Title: Ttpal (Alpha tocopherol transfer protein like) in Rattus norvegicus

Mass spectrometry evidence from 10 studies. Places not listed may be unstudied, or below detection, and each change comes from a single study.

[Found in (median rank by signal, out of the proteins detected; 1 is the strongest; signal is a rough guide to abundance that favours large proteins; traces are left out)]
- hippocampus; rank 3200 of 8000 (3 studies, 3100 to 3400)
- NR8383 cells; rank 3300 of 6000 (1 study)
- frontal cortex; rank 3500 of 5800 (2 studies, 3200 to 3700)
- neurointermediate lobe of pituitary; rank 4400 of 7800 (1 study)
- INS-1E cells; rank 6400 of 10000 (1 study)

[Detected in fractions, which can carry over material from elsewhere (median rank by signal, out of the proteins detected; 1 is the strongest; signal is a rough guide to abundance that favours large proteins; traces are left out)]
- brain, synaptic vesicles; rank 740 of 3200 (1 study)

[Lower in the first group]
- 7-day myotubes vs undifferentiated myoblasts [membrane-enriched fraction of rat L6 myoblast cell line differentiated into myotubes]: 1.5× (n=3)